**N-Acetylglutamic acid (entries 1 to 236 of 472)**

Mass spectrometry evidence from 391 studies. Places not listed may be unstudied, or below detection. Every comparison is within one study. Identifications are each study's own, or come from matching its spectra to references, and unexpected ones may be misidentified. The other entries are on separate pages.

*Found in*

• liver (Mus musculus) — 27 studies
• blood plasma (Homo sapiens) — 24 studies
• blood serum (Mus musculus) — 23 studies
• feces (Homo sapiens) — 15 studies
• blood serum (Homo sapiens) — 15 studies
• blood plasma (Mus musculus) — 12 studies
• infected red blood cells (Plasmodium falciparum with Homo sapiens) — 12 studies
• urine (Homo sapiens) — 11 studies
• feces (Mus musculus) — 10 studies
• cecal contents (Mus musculus) — 9 studies
• K562 cells (Homo sapiens) — 7 studies
• kidney (Mus musculus) — 7 studies
• cultured cells (Synechococcus elongatus) — 7 studies
• heart (Mus musculus) — 6 studies
• cerebrospinal fluid (Homo sapiens) — 5 studies
• lung (Mus musculus) — 5 studies
• cultured cells (Escherichia coli) — 4 studies
• liver (Homo sapiens) — 4 studies
• brain (Mus musculus) — 4 studies
• urine (Mus musculus) — 4 studies
• hippocampus (Mus musculus) — 4 studies
• cultured cells (Saccharomyces cerevisiae) — 4 studies
• HEK293T cells (Homo sapiens) — 3 studies
• stool (Homo sapiens) — 3 studies
• brown adipose tissue (Mus musculus) — 3 studies
• CD8 T cells (Mus musculus) — 3 studies
• skeletal muscle (Mus musculus) — 3 studies
• cecum (Mus musculus) — 3 studies
• cerebrospinal fluid (Mus musculus) — 3 studies
• spleen (Mus musculus) — 3 studies
• hippocampus (Rattus norvegicus) — 3 studies
• feces (microbial community with Homo sapiens) — 3 studies
• skeletal muscle (Bos taurus) — 2 studies
• L1 larva (Caenorhabditis elegans) — 2 studies
• blood serum (Canis lupus familiaris) — 2 studies
• larva (Danio rerio) — 2 studies
• head (Drosophila melanogaster) — 2 studies
• cultured cells (Eggerthella lenta) — 2 studies
• MDA-MB-231 cells (Homo sapiens) — 2 studies
• pancreas (Homo sapiens) — 2 studies
• fibroblasts (Homo sapiens) — 2 studies
• PC-3 cells (Homo sapiens) — 2 studies
• cerebellum (Homo sapiens) — 2 studies
• HEK293 cells (Homo sapiens) — 2 studies
• A549 cells (Homo sapiens) — 2 studies
• placenta (Mus musculus) — 2 studies
• small intestine contents (Mus musculus) — 2 studies
• cecal contents (Mus musculus with Clostridium sporogenes) — 2 studies
• feces (Mus musculus with Clostridium sporogenes) — 2 studies
• urine (Mus musculus with Clostridium sporogenes) — 2 studies
• CD4+ T cells (Mus musculus) — 2 studies
• cerebral cortex (Mus musculus) — 2 studies
• retina (Mus musculus) — 2 studies
• colon contents (Mus musculus) — 2 studies
• frontal cortex (Mus musculus) — 2 studies
• liver (Rattus norvegicus) — 2 studies
• right ventricle (Rattus norvegicus) — 2 studies
• feces (microbial community with Mus musculus) — 2 studies
• eggs (Aedes albopictus) — 1 study
• whole animal (Aphaenogaster picea) — 1 study
• whole body (Apis mellifera) — 1 study
• whole plant (Arabidopsis thaliana) — 1 study
• cultured cells (Auxenochlorella protothecoides) — 1 study
• dark tea (Camellia sinensis) — 1 study
• cultured cells (Candida albicans) — 1 study
• MDCK cells (Canis lupus familiaris) — 1 study
• blood plasma (Canis lupus familiaris) — 1 study
• feces (Canis lupus familiaris) — 1 study
• blood plasma (Capra hircus) — 1 study
• protonema (Ceratodon purpureus) — 1 study
• mother bulb (Corydalis yanhusuo) — 1 study
• son bulb (Corydalis yanhusuo) — 1 study
• cultured cells (Cryptococcus neoformans) — 1 study
• brain (Danio rerio) — 1 study
• eye (Danio rerio) — 1 study
• fin (Danio rerio) — 1 study
• heart (Danio rerio) — 1 study
• intestine (Danio rerio) — 1 study
• blood serum (Danio rerio) — 1 study
• edible part (Daucus carota) — 1 study
• whole body (Drosophila melanogaster) — 1 study
• fruit (Eriobotrya japonica) — 1 study
• biofilm (Escherichia coli) — 1 study
• feces (Felis catus) — 1 study
• edible part (Fragaria x ananassa) — 1 study
• cultured cells (Fusobacterium nucleatum) — 1 study
• edible part (Glycine max) — 1 study
• latex (Hevea brasiliensis) — 1 study
• infant stool (Homo sapiens) — 1 study
• PLC cells (Homo sapiens) — 1 study
• HL-60 cells (Homo sapiens) — 1 study
• keratinocytes (Homo sapiens) — 1 study
• melanoma cells (Homo sapiens) — 1 study
• pluripotent stem cells (Homo sapiens) — 1 study
• induced neurons (Homo sapiens) — 1 study
• HT-29 cells (Homo sapiens) — 1 study
• breast milk (Homo sapiens) — 1 study
• HepG2 cells (Homo sapiens) — 1 study
• blood serum (Homo sapiens with Plasmodium falciparum) — 1 study
• 8988T cells (Homo sapiens) — 1 study
• CAR T cells (Homo sapiens) — 1 study
• HT-1080 cells (Homo sapiens) — 1 study
• xenograft tumor (Homo sapiens with Mus musculus) — 1 study
• HK-2 cells (Homo sapiens) — 1 study
• 786-O cells (Homo sapiens) — 1 study
• 786-M1A cells (Homo sapiens) — 1 study
• 786-M2A cells (Homo sapiens) — 1 study
• HOG cells (Homo sapiens) — 1 study
• U2OS cells (Homo sapiens) — 1 study
• MOLM-13 cells (Homo sapiens) — 1 study
• midbrain organoids (Homo sapiens) — 1 study
• saliva (Homo sapiens) — 1 study
• intestinal lumen (Homo sapiens) — 1 study
• thyroid (Homo sapiens) — 1 study
• hPSC-derived Schwann cells (Homo sapiens) — 1 study
• fallopian tube epithelial cells (Homo sapiens) — 1 study
• ovarian cancer cells (Homo sapiens) — 1 study
• UOK262 cells (Homo sapiens) — 1 study
• left ventricle (Homo sapiens) — 1 study
• inferior temporal gyrus (Homo sapiens) — 1 study
• prostate tumor xenograft (Homo sapiens with Mus musculus) — 1 study
• multiple myeloma cells (Homo sapiens) — 1 study
• colorectal cancer cells (Homo sapiens) — 1 study
• KURAMOCHI cells (Homo sapiens) — 1 study
• feces (Homo sapiens with Campylobacter) — 1 study
• primary tumor (Homo sapiens) — 1 study
• metastatic tumor (Homo sapiens) — 1 study
• skin-derived cells (Homo sapiens) — 1 study
• pulmonary artery smooth muscle cells (Homo sapiens) — 1 study
• lymphoblastoid cells (Homo sapiens) — 1 study
• lung tumor (Homo sapiens) — 1 study
• MIA PaCa-2 cells (Homo sapiens) — 1 study
• SEM cells (Homo sapiens) — 1 study
• red blood cells (Homo sapiens) — 1 study
• red blood cells (Homo sapiens with Babesia divergens) — 1 study
• natural killer cells (Homo sapiens) — 1 study
• IMR-90 cells (Homo sapiens) — 1 study
• H1299 cells (Homo sapiens) — 1 study
• A-498 cells (Homo sapiens) — 1 study
• UMRC-2 cells (Homo sapiens) — 1 study
• UMRC-6 cells (Homo sapiens) — 1 study
• clear cell renal cell carcinoma (Homo sapiens) — 1 study
• kidney (Homo sapiens) — 1 study
• lymphoblastoid cell lines (Homo sapiens) — 1 study
• neural progenitor cells (Homo sapiens) — 1 study
• iPSC-derived forebrain neurons (Homo sapiens) — 1 study
• iPSC-derived forebrain excitatory neurons (Homo sapiens) — 1 study
• 143B cells (Homo sapiens) — 1 study
• 143B cells (Homo sapiens with Saccharomyces cerevisiae) — 1 study
• NALM-6 cells (Homo sapiens) — 1 study
• whole insects (Insecta) — 1 study
• cultured cells (Komagataella phaffii) — 1 study
• cultured cells (Lacticaseibacillus casei) — 1 study
• cecal contents (Mesocricetus auratus) — 1 study
• blood plasma (Mirounga angustirostris) — 1 study
• hepatocytes (Mus musculus) — 1 study
• ileal contents (Mus musculus) — 1 study
• duodenum content (Mus musculus) — 1 study
• small intestinal content (Mus musculus) — 1 study
• brown adipocytes (Mus musculus) — 1 study
• bone marrow (Mus musculus) — 1 study
• hindbrain (Mus musculus) — 1 study
• induced pluripotent stem cells (Mus musculus) — 1 study
• embryonic stem cells (Mus musculus) — 1 study
• feces (Mus musculus with Bacteroides acidifaciens) — 1 study
• feces (Mus musculus with Clostridia) — 1 study
• feces (Mus musculus with Escherichia coli) — 1 study
• glioblastoma neurospheres (Mus musculus) — 1 study
• cecal contents (Mus musculus with Clostridioides difficile) — 1 study
• soleus muscle (Mus musculus) — 1 study
• tumor interstitial fluid (Mus musculus) — 1 study
• kidney cortex (Mus musculus) — 1 study
• anterior cortex (Mus musculus) — 1 study
• soft tissue sarcoma (Mus musculus) — 1 study
• cecal contents (Mus musculus with Bacteroides thetaiotaomicron with Collinsella aerofaciens with Eubacterium rectale with Parabacteroides distasonis with Edwardsiella tarda) — 1 study
• cecal contents (Mus musculus with Bacteroides thetaiotaomicron with Collinsella aerofaciens with Eubacterium rectale with Parabacteroides distasonis with Edwardsiella tarda with Clostridium sporogenes) — 1 study
• feces (Mus musculus with Bacteroides thetaiotaomicron with Collinsella aerofaciens with Eubacterium rectale with Parabacteroides distasonis with Edwardsiella tarda) — 1 study
• feces (Mus musculus with Bacteroides thetaiotaomicron with Collinsella aerofaciens with Eubacterium rectale with Parabacteroides distasonis with Edwardsiella tarda with Clostridium sporogenes) — 1 study
• feces (Mus musculus with Bacteroides thetaiotaomicron) — 1 study
• feces (Mus musculus with Anaerostipes sp.) — 1 study
• feces (Mus musculus with Citrobacter portucalensis) — 1 study
• blood serum (Mus musculus with Anaerostipes sp.) — 1 study
• blood serum (Mus musculus with Citrobacter portucalensis) — 1 study
• urine (Mus musculus with Bacteroides thetaiotaomicron with Collinsella aerofaciens with Eubacterium rectale with Parabacteroides distasonis with Edwardsiella tarda) — 1 study
• urine (Mus musculus with Bacteroides thetaiotaomicron with Collinsella aerofaciens with Eubacterium rectale with Parabacteroides distasonis with Edwardsiella tarda with Clostridium sporogenes) — 1 study
• urine (Mus musculus with Bacteroides thetaiotaomicron) — 1 study
• urine (Mus musculus with Anaerostipes sp.) — 1 study
• urine (Mus musculus with Citrobacter portucalensis) — 1 study
• cecal contents (Mus musculus with Anaerostipes sp.) — 1 study
• cecal contents (Mus musculus with Citrobacter portucalensis) — 1 study
• blood plasma (Mus musculus with Plasmodium chabaudi) — 1 study
• podocytes (Mus musculus) — 1 study
• hypothalamus (Mus musculus) — 1 study
• medulla (Mus musculus) — 1 study
• midbrain (Mus musculus) — 1 study
• olfactory bulb (Mus musculus) — 1 study
• pons (Mus musculus) — 1 study
• thalamus (Mus musculus) — 1 study
• basal ganglia (Mus musculus) — 1 study
• stress erythroid progenitors (Mus musculus) — 1 study
• skeletal muscle (tibialis anterior) (Mus musculus) — 1 study
• skeletal muscle (upper arm) (Mus musculus) — 1 study
• cecum (Mus musculus with Escherichia coli) — 1 study
• hematopoietic stem and progenitor cells (Mus musculus) — 1 study
• cecum (Mus musculus with microbial community) — 1 study
• intestinal epithelial cells (Mus musculus) — 1 study
• Fh1fl/fl cells (Mus musculus) — 1 study
• Fh1-/- cells (Mus musculus) — 1 study
• kidney epithelial cells (Mus musculus) — 1 study
• spleen B cells (Mus musculus) — 1 study
• hypothalamus neurons (Mus musculus) — 1 study
• bone marrow-derived macrophages (Mus musculus) — 1 study
• tumor-associated myeloid cells (Mus musculus) — 1 study
• cecal contents (Mus musculus with Eggerthella lenta) — 1 study
• large intestine contents (Mus musculus) — 1 study
• large intestine contents (Mus musculus with Eggerthella lenta) — 1 study
• small intestine contents (Mus musculus with Eggerthella lenta) — 1 study
• choroid plexus (Mus musculus) — 1 study
• cultured kidney cells (Mus musculus) — 1 study
• fetal brain (Mus musculus) — 1 study
• fetal heart (Mus musculus) — 1 study
• fetal liver (Mus musculus) — 1 study
• HY19636 cells (Mus musculus) — 1 study
• MEL cells (Mus musculus) — 1 study
• brainstem (Mus musculus) — 1 study
• small intestine (Mus musculus) — 1 study
• embryonic liver (Mus musculus) — 1 study
• colon mucosa (Mus musculus) — 1 study
• quadriceps muscle (Mus musculus) — 1 study
• bladder (Mus musculus) — 1 study
• pancreas (Mus musculus) — 1 study
• cortex (Mus musculus) — 1 study
• stomach contents (Mus musculus) — 1 study
• proximal small intestine contents (Mus musculus) — 1 study
• mid small intestine contents (Mus musculus) — 1 study
• distal small intestine contents (Mus musculus) — 1 study